== TG 18:1_22:0_22:5 ==

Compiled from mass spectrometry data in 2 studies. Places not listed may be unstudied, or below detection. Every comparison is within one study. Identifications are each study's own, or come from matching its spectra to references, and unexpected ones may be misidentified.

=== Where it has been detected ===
- skeletal muscle (Danio rerio)	1 study
- liver (Mus musculus)	1 study

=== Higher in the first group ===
- hepatocyte-specific Fitm2 knockout vs floxed control — liver of chow-fed mice — 2.4-fold (n=5)